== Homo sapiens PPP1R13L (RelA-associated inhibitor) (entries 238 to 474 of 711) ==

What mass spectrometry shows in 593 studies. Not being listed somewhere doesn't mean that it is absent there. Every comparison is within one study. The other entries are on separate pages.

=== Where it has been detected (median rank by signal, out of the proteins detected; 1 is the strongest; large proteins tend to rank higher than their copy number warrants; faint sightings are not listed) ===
- RPE1 cells	no. 2600 of 4600 (3 studies, 1500 to 3300)
- skin fibroblasts	no. 2700 of 5000 (4 studies, 1800 to 4300)
- SK-MEL-2 cells	no. 3100 of 6600 (1 study)
- LS1034 cells	no. 3400 of 7900 (1 study)
- NCI-H1975 cells	no. 3400 of 7900 (1 study)
- cervical squamous cell carcinoma cells	no. 3100 of 6300 (1 study)
- DLD-1 cells	no. 2600 of 4600 (7 studies, 1300 to 3300)
- ovarian clear cell carcinoma cells	no. 3000 of 6100 (1 study)
- PNT1A cells	no. 2800 of 5300 (1 study)
- C3A cells	no. 2300 of 3400 (1 study)
- HUVEC	no. 3200 of 6500 (5 studies, 2400 to 3500)
- umbilical vein endothelial cells	no. 3000 of 5900 (3 studies, 2100 to 3500)
- osteoblasts	no. 3300 of 7100 (1 study)
- DAOY cells	no. 3300 of 7000 (1 study)
- craniopharyngioma	no. 2400 of 3600 (1 study)
- anterior lens capsule	no. 2900 of 5500 (1 study)
- SW620 cells	no. 3500 of 7900 (1 study)
- kidney endothelial cells	no. 3700 of 8500 (1 study)
- bone marrow mesenchymal stromal cells	no. 3000 of 5800 (1 study)
- HepG2 cells	no. 3600 of 7800 (7 studies, 1400 to 6200)
- LP-1 cells	no. 3600 of 8100 (1 study)
- colon organoids	no. 3500 of 7500 (1 study)
- A549 cells	no. 3500 of 7400 (13 studies, middle half 3000 to 3900)
- colorectal cancer organoids	no. 3200 of 6300 (2 studies, 2800 to 3600)
- osteosarcoma cells	no. 3400 of 7100 (1 study)
- nasal epithelium ALI culture (Homo sapiens with Severe acute respiratory syndrome coronavirus 2)	no. 2700 of 4300 (1 study)
- patient-derived tumoroids	no. 3300 of 6600 (1 study)
- HPAF-II cells	no. 2900 of 4900 (1 study)
- OVCAR-3 cells	no. 3800 of 8700 (2 studies, 3100 to 4500)
- nasal epithelium ALI culture	no. 2700 of 4300 (1 study)
- LS174T cells	no. 2900 of 4700 (2 studies, 2300 to 3400)
- MDA-MB-415 cells	no. 2600 of 4000 (1 study)
- coronary artery smooth muscle cells	no. 2600 of 3800 (1 study)
- KM12 cells	no. 3100 of 5500 (2 studies, 2800 to 3400)
- A549 cells (Homo sapiens with Simian adenovirus Y25 with Severe acute respiratory syndrome coronavirus 2)	no. 3400 of 6400 (1 study)
- N/TERT-1 keratinocytes	no. 3500 of 6900 (1 study)
- Caco-2 cells (Homo sapiens with Severe acute respiratory syndrome coronavirus 2)	no. 3100 of 5200 (3 studies, 3000 to 3400)
- urinary bladder	no. 2900 of 4600 (1 study)
- SaOS-2 cells	no. 3600 of 7000 (1 study)
- right atrial appendage	no. 2700 of 3900 (1 study)
- mammary xenograft tumor (Homo sapiens with Mus musculus)	no. 3900 of 8100 (1 study)
- kidney tubules	no. 3000 of 5000 (1 study)
- LNCaP cells	no. 4100 of 8800 (1 study)
- SK-MEL-28 cells	no. 4500 of 11000 (1 study)
- cancer cell lines	no. 3600 of 6900 (2 studies, 2400 to 4800)
- mesangial cells	no. 3600 of 6800 (1 study)
- HCC1937 cells	no. 2800 of 4100 (1 study)
- Huh7 cells	no. 3900 of 7800 (6 studies, 1400 to 6100)
- iPSC-derived cardiac cells	no. 3600 of 6800 (1 study)
- melanoma	no. 3400 of 6100 (2 studies, 3300 to 3600)
- carotid atherosclerotic plaque	no. 2900 of 4400 (1 study)
- SK-N-SH cells (Homo sapiens with Severe acute respiratory syndrome coronavirus 2)	no. 3000 of 4600 (1 study)
- kidney	no. 3000 of 4600 (2 studies, 1700 to 4400)
- A2780 cells	no. 3900 of 7600 (2 studies, 2400 to 5300)
- embryonic stem cells	no. 4200 of 9000 (3 studies, 3400 to 5500)
- DU145 cells	no. 3500 of 6200 (2 studies, 3200 to 3800)
- COR-L24 cells	no. 4200 of 8500 (1 study)
- cultured cancer cells	no. 4200 of 8300 (1 study)
- colon goblet cells	no. 3800 of 6800 (1 study)
- cancer-associated fibroblasts	no. 3800 of 6700 (2 studies, 2800 to 4700)
- SH-SY5Y cells	no. 4300 of 8700 (7 studies, 3400 to 5600)
- VCaP cells	no. 3900 of 7100 (1 study)
- NCI-H660 cells	no. 4500 of 9500 (1 study)
- T-REx-293 cells	no. 4400 of 8900 (1 study)
- stem cell-derived islets	no. 3200 of 4700 (1 study)
- H9 embryonic stem cells	no. 3200 of 4600 (1 study)
- PEO1 cells	no. 3700 of 6300 (1 study)
- synovial fibroblasts	no. 3700 of 6000 (1 study)
- colorectal adenoma	no. 3400 of 5200 (2 studies, 3400 to 3500)
- Flp-In 293 cells	no. 4200 of 7700 (1 study)
- ovarian tumor	no. 4400 of 8100 (2 studies, 2700 to 6000)
- T-ALL cells	no. 4200 of 7500 (1 study)
- glioma stem cells	no. 4100 of 7000 (1 study)
- RC-K8 cells	no. 4300 of 7800 (1 study)
- A549-ACE2 cells (Homo sapiens with Severe acute respiratory syndrome coronavirus 2)	no. 3900 of 6300 (1 study)
- liver	no. 3600 of 5300 (2 studies, 3100 to 4100)
- glioblastoma	no. 4500 of 8300 (2 studies, 4400 to 4600)
- KURAMOCHI cells	no. 3500 of 5100 (1 study)
- TIG-3 cells	no. 4000 of 6700 (1 study)
- IMR-90 cells	no. 4200 of 7500 (1 study)
- U251 cells	no. 3600 of 5400 (1 study)
- pancreatic cancer cells	no. 3900 of 6300 (1 study)
- K562 cells	no. 4400 of 7900 (6 studies, 3400 to 5300)
- pancreatic islets	no. 4200 of 6900 (1 study)
- A549 cells (Homo sapiens with Influenza A virus)	no. 4800 of 8800 (2 studies, 4500 to 5100)
- A549 cells (Homo sapiens with Human adenovirus C serotype 5)	no. 3800 of 5600 (1 study)
- KM12SM cells	no. 4200 of 6700 (1 study)
- HFFF-TERT fibroblasts (Homo sapiens with human cytomegalovirus)	no. 4400 of 7300 (1 study)
- hESC-derived organoids	no. 4400 of 7200 (1 study)
- HFFF2 cells	no. 4300 of 6700 (1 study)
- choroid plexus organoids	no. 4200 of 6300 (1 study)
- induced hepatocytes	no. 4000 of 5900 (1 study)
- SEM cells	no. 4700 of 8100 (1 study)
- SU.86.86 cells	no. 4700 of 7900 (1 study)
- HEK293 cells	no. 4700 of 7800 (10 studies, middle half 4500 to 5000)
- liver metastasis	no. 4500 of 7000 (1 study)
- OV81.2 cells	no. 4500 of 7200 (1 study)
- valve interstitial cells	no. 4600 of 7600 (1 study)
- lentoid bodies	no. 5000 of 8700 (1 study)
- induced pluripotent stem cells	no. 4700 of 7800 (6 studies, 1600 to 6200)
- HEK293 Flp-In cells	no. 4900 of 8400 (1 study)
- germinal vesicle oocytes	no. 4200 of 6000 (1 study)
- PSN1 cells	no. 5100 of 8900 (1 study)
- iPSC-derived endothelial cells	no. 4400 of 6700 (1 study)
- 1BR3-hTERT cells	no. 4700 of 7400 (1 study)
- cerebral organoids	no. 4300 of 6100 (1 study)
- LPS141 cells	no. 4500 of 6600 (1 study)
- Jurkat cells	no. 4800 of 7500 (3 studies, 4000 to 5900)
- MM.1S cells	no. 5100 of 8300 (1 study)
- retinal pigment epithelium	no. 4700 of 7100 (1 study)
- HEK293T cells	no. 4900 of 7600 (11 studies, middle half 2300 to 5100)
- medulloblastoma	no. 5100 of 8200 (1 study)
- medulloblastoma tumor	no. 5200 of 8300 (1 study)
- HFFF-TERT fibroblasts (Homo sapiens with Human betaherpesvirus 5)	no. 5100 of 7800 (1 study)
- NALM-6 cells	no. 5200 of 8100 (1 study)
- SW1463 cells	no. 5400 of 8600 (1 study)
- Merkel cell carcinoma xenograft tumor (Homo sapiens with Mus musculus)	no. 6000 of 11000 (1 study)
- MD55A3 cells	no. 5100 of 7700 (1 study)
- A375 cells	no. 5600 of 9000 (1 study)
- colorectal tumor	no. 5900 of 10000 (1 study)

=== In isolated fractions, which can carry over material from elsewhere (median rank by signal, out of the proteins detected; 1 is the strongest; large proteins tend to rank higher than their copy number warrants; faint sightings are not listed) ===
- keratinocytes, integrin adhesion complexes	no. 350 of 1500 (1 study)
- BxPC-3 cells, culture medium	no. 720 of 2600 (1 study)
- N/TERT keratinocytes, cell surface	no. 780 of 2800 (1 study)
- H1299 cells, nuclear inclusions	no. 900 of 3300 (1 study)
- MDA-MB-231 cells, membranes	no. 1000 of 4300 (1 study)
- fibroblasts, cytosol	no. 1400 of 6100 (1 study)
- MDA-MB-231 cells, nucleus	no. 1400 of 4600 (1 study)
- fibroblasts, cytosol (Homo sapiens with Murine respirovirus)	no. 1700 of 5900 (1 study)

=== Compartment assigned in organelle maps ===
- cytosol	NCI-H2009 cells, HEK293 cells, SGBS preadipocytes
- nucleus	U2OS cells

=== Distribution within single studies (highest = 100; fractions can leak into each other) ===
- esophagus cancer cell lines 100, kidney cancer cell lines 95, breast cancer cell lines 81, thyroid cancer cells 77, down to skin cancer cell lines 22
- HCC1954 cells 100, SK-BR-3 cells 83, HCC70 cells 76, HCC1937 cells 72, down to HCC1569 cells 49
- BT-20 cells 100, HCC1419 cells 87, HCC1143 cells 86, HCC38 cells 81, down to CAL-51 cells 36
- hepatic stellate cells 100, liver sinusoidal endothelial cells 80, hepatocytes 8
- HT-29 cells 100, induced pluripotent stem cells 29, RKO cells 8
- embryoid bodies 100, foreskin fibroblasts 60, embryonic stem cells 45
- A-498 cells 100, ECRF24 cells 78, Caki-2 cells 57, Caki-1 cells 38, down to ACHN cells 35
- P12-ICHIKAWA cells 100, NALL-1 cells 81, MOLT-14 cells 80, BE-13 cells 79, down to MN-60 cells 37
- KYSE-270 cells 100, COR-L24 cells 64, SU.86.86 cells 37
- HUVEC 100, iPSC-derived endothelial cells 19, induced pluripotent stem cells 9
- CAL-33 cells 100, SK-N-AS cells 4, HEK293T cells 4, Jurkat cells 3
- U2OS cells 100, RPE1 cells 96, HCT116 cells 45, HEK293T cells 15
- SNU-387 cells 100, PH5CH hepatocytes 59, PLC/PRF/5 cells 49, HLE cells 44, down to HepG2 cells 6
- A431 cells 100, MCF7 cells 71, NCI-H2030 cells 57, SK-MEL-147 cells 48, down to K562 cells 12
- SW1990 cells 100, Panc 10.05 cells 81, HPAC cells 72, AsPC-1 cells 46, down to MIA PaCa-2 cells 1
- U2OS cells 100, MCF7 cells 75, GAMG cells 25, HEK293 cells 11, down to HepG2 cells 2
- SNU-387 cells 100, PH5CH cells 59, PH5CM-LTb1 cells 54, PLC/PRF/5 cells 49, down to HepG2 cells 6
- GIN31 cells membranes 100, GIN8 cells membranes 18
- SK-OV-3 cells 100, JHOC-5 cells 73, KURAMOCHI cells 38, CaOV3 cells 34, down to A2780 cells 16
- fractions of MDA-MB-231 cells: small extracellular vesicles 100, motile vesicles 51, blebbisomes 40, large extracellular vesicles 34

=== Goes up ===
- SARS-CoV-2 infection (24 h) vs uninfected — human A549-ACE2 cells — 1.4x (n=2)
- TGS1 knockdown vs control shRNA — human acute myeloid leukaemia cells — 1.6x (n=3)
- osteogenic induction for 14 days vs growth medium (day 0), mock control cells — human ASC/TERT1 adipose-derived mesenchymal stem cells carrying an empty vector — 3.3x (n=3)
- osteogenic induction for 14 days vs growth medium (day 0), control shRNA cells — human ASC/TERT1 adipose-derived mesenchymal stem cells carrying a control shRNA vector — 2x (n=3)
- EBV infection (7 days) vs uninfected — primary B cells isolated from human peripheral blood and cultured — 1.6x (n=3)
- EBV infection (14 days) vs uninfected — primary B cells isolated from human peripheral blood and cultured — 1.8x (n=3)
- triple-negative breast tumor vs matched adjacent non-tumor tissue — surgically resected breast tissue from patients with triple-negative breast cancer — 3x (n=9)
- SARS-CoV-2 infection (24 h) vs mock — human Calu-3 cells — 1.3x (n=3)
- embryoid body differentiation vs undifferentiated stem cells — embryoid bodies differentiated from human HS980 embryonic stem cells vs human HS980 embryonic stem cells — 2.2x (n=3)
- chloroquine vs untreated — human Hap1 cells — 1.7x (n=2)
- ATP5F1B knockout vs wild type — human HEK293 cells — 2.7x (n=3)
- SDHA knockout vs control — human HEK293 cells — 2.3x (n=3)
- hypoxia (1% O2, 1 week) vs normoxia (21% O2) — human HEK293 wild-type cells — 2.2x (n=3)
- 14 days on 2D polystyrene vs day 0 — CD34-positive hematopoietic stem cells from mobilized peripheral blood of healthy donors, expanded in vitro — 3x (n=4)
- 14 days on 3D PDMS scaffolds vs day 0 — CD34-positive hematopoietic stem cells from mobilized peripheral blood of healthy donors, expanded in vitro — 2.8x (n=4)
- HCMV infection (48 h) vs mock, in wild-type cells — human HFF-1 foreskin fibroblasts — 2.3x (n=4)
- NCGC-6782 (1 µM, 24 h) vs DMSO — human HT-1080 cells — 2.2x (n=4)
- induced hepatocytes vs iPSCs, both control — induced hepatocytes differentiated from human iPSCs in culture vs human induced pluripotent stem cells — 2.1x (n=5)
- iPSC 201B7 vs parental dermal fibroblasts — human induced pluripotent stem cells 201B7 vs human dermal fibroblasts HDF1388 in culture — 2.5x (n=3)
- iPSC-derived endothelial cells (day 21) vs undifferentiated iPSCs — human iPSC-derived endothelial cells vs human induced pluripotent stem cells — 2.2x (n=3)
- day 17 of differentiation vs day 0 — human induced pluripotent stem cells differentiated into keratinocytes in culture — 6.3x (n=5)
- passage 0 vs day 17 of differentiation — human induced pluripotent stem cells differentiated into keratinocytes in culture — 1.8x (n=5)
- day 4 of differentiation vs day 0 iPSCs — human Ff-I01 iPSCs differentiated into hepatocyte-like cells in 2D culture — 3.3x (n=2)
- day 7 of differentiation vs day 0 iPSCs — human Ff-I01 iPSCs differentiated into hepatocyte-like cells in 2D culture — 1.6x (n=3)
- day 11 of differentiation vs day 0 iPSCs — human Ff-I01 iPSCs differentiated into hepatocyte-like cells in 2D culture — 1.7x (n=3)
- day 13 of differentiation vs day 0 iPSCs — human Ff-I01 iPSCs differentiated into hepatocyte-like cells in 2D culture — 2.4x (n=3)
- day 21 of differentiation vs day 0 iPSCs — human Ff-I01 iPSCs differentiated into hepatocyte-like cells in 2D culture — 1.7x (n=3)
- chronic BRAF-inhibitor resistant vs parental, both DMSO-treated — human K029A melanoma cells — 2.4x (n=3)
- TGF-β1 vs untreated — conditioned medium of human LX-2 hepatic stellate cell line — 1.5x (n=4)
- TGF-β1 (10 days) vs untreated — human MCF10A cells — 1.6x (n=2)
- pomalidomide (24 h) vs DMSO — human MM.1S multiple myeloma cells — 1.6x (n=2)
- sotorasib plus JWJ-01-306 vs sotorasib alone (3 days) — human pancreatic ductal adenocarcinoma cells — 2.3x (n=3)
- JWJ-01-306 (5 days) vs DMSO — human pancreatic ductal adenocarcinoma cells — 2.6x (n=3)
- sotorasib plus JWJ-01-306 vs sotorasib alone (5 days) — human pancreatic ductal adenocarcinoma cells — 3.8x (n=3)
- long-term zinc treatment vs untreated — human PC-3 prostate cancer cells — 2.5x (n=3)
- 12 h after enzymatic dissociation vs undissociated monolayer — human induced pluripotent stem cell-derived retinal pigment epithelium monolayers — 1.3x (n=3)
- 48 h after enzymatic dissociation vs undissociated monolayer — human induced pluripotent stem cell-derived retinal pigment epithelium monolayers — 1.5x (n=3)
- retinoic acid in 3% FBS for 6 days vs undifferentiated — human SH-SY5Y neuroblastoma cells — 1.6x (n=3)
- 500 nM decitabine vs untreated — human SKOV3-IP1 ovarian cancer cells — 1.6x (n=3)
- 2% DMSO vs N2B27 medium without DMSO — human naive pluripotent stem cells differentiated in 2D culture toward trophectoderm — 3.2x

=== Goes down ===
- long-term zinc treatment vs untreated — human 22Rv1 prostate cancer cells — 1.9x (n=3)
- PeS-9 (4 µM, 48 h) vs DMSO vehicle — human 22Rv1 prostate cancer cells — 1.6x (n=3)
- 22Rv1 prostate cancer cells vs benign RWPE-1 cells, both in MEM — human 22Rv1 prostate cancer cells vs human RWPE-1 benign prostate epithelial cells — 5x (n=3)
- HIV-1 and SARS-CoV-2 co-infection vs mock — primary human brain astrocytes cultured from healthy cortical tissue — 1.3x (n=3)
- BT-549 triple-negative breast cancer cells vs non-tumorigenic MCF-10A cells — human BT-549 breast cancer cells vs human MCF-10A breast epithelial cells — 1.9x (n=9)
- interferon gamma (600 ng/ml, 48 h) vs DMSO vehicle control — colorectal cancer patient-derived organoid cells expanded in culture — 1.6x (n=3)
- rosiglitazone vs solvent control — adipocytes differentiated in culture from stromal vascular fraction cells of human subcutaneous adipose tissue — 2.4x (n=7)
- active eosinophilic esophagitis vs controls without active disease — esophageal biopsies from people — 1.6x (n=15)
- ADAM12S overexpression vs ZsGreen control — human H1688 small cell lung cancer cells stably expressing ZsGreen — 1.7x (n=3)
- chronic heat stress 39 °C for 1 day vs 37 °C, wild type — human HEK293T cells — 1.6x (n=3)
- cysteine-free medium vs complete medium (24 h) — human HEK293T cells — 1.8x (n=4)
- MG132 vs DMSO in complete medium — human HEK293T cells — 2x (n=4)
- MG132 vs DMSO in cysteine-free medium — human HEK293T cells — 1.9x (n=4)
- MVA infection with cytosine arabinoside (18 h) vs mock-infected — human HFFF-TERT telomerase-immortalised foreskin fibroblasts — 1.5x (n=2)
- miR-940 overexpression vs control pre-miR transfection — human HT-1080 fibrosarcoma cells — 5.6x (n=4)
- RSL3 vs vehicle (DMSO) — human HT-1080 fibrosarcoma cells — 1.3x (n=3)
- replicative senescent vs proliferative — NP-40-insoluble fraction of human IMR90 lung fibroblasts — 2.7x (n=4)
- replicative senescent vs proliferative, both ATP-supplemented — NP-40-insoluble fraction of human IMR90 lung fibroblasts — 2.5x (n=4)
- replicative senescent vs proliferative — NP-40-soluble fraction of human IMR90 lung fibroblasts — 2x (n=4)
- replicative senescent vs proliferative, both ATP-supplemented — NP-40-soluble fraction of human IMR90 lung fibroblasts — 2.3x (n=4)
- replicative senescent vs proliferative — total lysate of human IMR90 lung fibroblasts — 2.3x (n=4)
- Inflachromene (5 days) vs untreated — proliferative early-passage human IMR90 lung fibroblasts — 3.6x (n=3)
- serum starvation (0.01% FBS, 1 day) vs complete medium — proliferative early-passage human IMR90 lung fibroblasts — 1.8x (n=3)
- replicative senescent vs proliferative cells — human IMR90 lung fibroblasts — 2.1x (n=4)
- replicative senescence vs proliferative cells — human IMR90 lung fibroblasts — 2.2x (n=4)
- replicative senescence vs proliferative — human IMR90 lung fibroblasts — 2x (n=4)
- replicative senescence vs proliferative, both treated with 8 uM Bortezomib for 4 h — human IMR90 lung fibroblasts — 2x (n=4)
- Ngn2-induced neurons (18 days) vs hiPSCs — human hiPSC-derived Ngn2-induced neurons vs human hiPSCs — quantified only in hiPSC (n=2)
- day 4 vs day 0 of neuronal differentiation — H9 human embryonic stem cells differentiating into induced neurons by NGN2 induction — 1.6x (n=2)
- day 6 vs day 0 of neuronal differentiation — H9 human embryonic stem cells differentiating into induced neurons by NGN2 induction — 1.7x (n=2)
- day 8 vs day 0 of neuronal differentiation — H9 human embryonic stem cells differentiating into induced neurons by NGN2 induction — 2.3x (n=2)
- day 10 vs day 0 of neuronal differentiation — H9 human embryonic stem cells differentiating into induced neurons by NGN2 induction — 2.6x (n=2)
- day 12 vs day 0 of neuronal differentiation — H9 human embryonic stem cells differentiating into induced neurons by NGN2 induction — 2.7x (n=2)
- day 7 of neuronal induction vs undifferentiated iPSCs — human iPSC-derived cells carrying doxycycline-inducible NGN2, cultured feeder-free — quantified only in iPSC (n=3)
- day 14 of neuronal induction vs undifferentiated iPSCs — human iPSC-derived cells carrying doxycycline-inducible NGN2, cultured feeder-free — quantified only in iPSC (n=3)
- day 3 of neuronal differentiation vs undifferentiated iPSCs — human KOLF2.1J iPSCs differentiated into neurons in culture — 1.7x (n=5)
- apical-out suspension culture vs Matrigel culture, both in differentiation medium for 6 days — human jejunal enteroids derived from adult stem cells — 1.8x (n=4)
- RNF19B activation vs non-targeting control, both after CTL019 CAR-T cells — human JeKo-1 mantle cell lymphoma cells with CRISPR activation — 2.3x (n=3)
- 50 µM forskolin (24 h) vs ethanol solvent control — human KGN granulosa tumor cells — 1.5x (n=3)
- hepatocellular carcinoma tumor vs adjacent non-tumor tissue — liver tissue from patients with hepatocellular carcinoma — 5x (n=124)
- large cell neuroendocrine carcinoma vs adenocarcinoma — early-stage non-small cell lung cancer tumours — 1.4x (n=10)
- IFN-γ (48 h) vs no IFN-γ, both with PTP4A1 siRNA — human NCI-H1944 lung adenocarcinoma cells — 1.3x (n=3)
- 500 nM brequinar (7 days) vs DMSO — human PaTu-8902 pancreatic cancer cells — 1.5x (n=3)
- 5 uM brequinar (24 h) vs DMSO — human PaTu-8988T pancreatic cancer cells — 1.6x (n=3)
- PC3 prostate cancer cells vs benign RWPE-1 cells, both in MEM — human PC3 prostate cancer cells vs human RWPE-1 benign prostate epithelial cells — 4.3x (n=3)
- palbociclib alone (enlarged) vs palbociclib plus Torin1 for 6 days — human RPE1 cells arrested in G1 with palbociclib — 1.3x (n=3)
- enlarged cells vs contact-inhibited cells, both in palbociclib for 6 days — human RPE1 cells arrested in G1 with palbociclib — 1.4x (n=3)